Rattus norvegicus Krt19 (Keratin, type I cytoskeletal 19) [Q63279]

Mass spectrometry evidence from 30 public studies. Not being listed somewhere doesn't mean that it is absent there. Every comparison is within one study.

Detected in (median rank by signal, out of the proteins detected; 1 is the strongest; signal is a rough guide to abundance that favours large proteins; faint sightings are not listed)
  colon; no. 12 of 1800 (1 study)
  prostate; no. 61 of 3900 (1 study)
  submandibular gland; no. 75 of 4700 (1 study)
  lung; no. 91 of 5100 (3 studies, 47 to 270)
  PC12 cells; no. 130 of 3600 (1 study)
  spinal cord; no. 180 of 5100 (2 studies, 120 to 250)
  bronchoalveolar lavage fluid; no. 86 of 470 (1 study)
  heart primordium; no. 560 of 7200 (1 study)
  primitive heart tube; no. 610 of 7100 (1 study)
  kidney tubules; no. 740 of 5900 (1 study)
  kidney; no. 980 of 5100 (5 studies, 700 to 1800)
  glomerulus; no. 1100 of 6200 (1 study)
  right atrium; no. 1200 of 5700 (1 study)
  skeletal muscle; no. 800 of 2600 (2 studies, 720 to 870)
  left atrium; no. 1200 of 5600 (1 study)
  atrial cardiomyocytes; no. 1500 of 4400 (1 study)
  spleen; no. 1300 of 2600 (1 study)
  testis; no. 1900 of 5600 (1 study)
  ovary; no. 1300 of 2400 (1 study)
  right ventricle; no. 2000 of 5300 (1 study)
  liver; no. 1700 of 3500 (8 studies, middle half 940 to 2100)
  heart; no. 2000 of 4400 (3 studies, 1700 to 2200)
  cardiomyocytes; no. 2300 of 5500 (1 study)
  neurointermediate lobe of pituitary; no. 2800 of 7400 (2 studies, 2300 to 3300)
  left ventricle; no. 2900 of 5400 (1 study)

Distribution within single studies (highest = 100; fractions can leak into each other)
  right atrium 100, left atrium 88, right ventricle 28, left ventricle 15
  lung 100, kidney 16, skeletal muscle 7, spleen 4, down to testis 1
  lung 100, skeletal muscle 34, kidney 12, testis 10

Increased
  mitochondria isolated from liver of Fisher 344 rats | 18-month tumor vs age-matched untreated control | quantified only in 18 mo tumor (n=3)

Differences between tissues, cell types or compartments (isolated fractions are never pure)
  Rattus norvegicus | kidney vs lung | 5.5× lower (n=8, technical repeats)
  heart tissue of rats | left atrium vs left ventricle | 5.8× higher (n=3)
  Rattus norvegicus | lung vs kidney | 7.7× higher (n=4)
  heart tissue of rats | right atrium vs right ventricle | 2.8× higher (n=3)
  Rattus norvegicus | skeletal muscle vs heart | 2.9× higher (n=8, technical repeats)
  Rattus norvegicus | leg muscle vs kidney | 2.7× higher (n=4)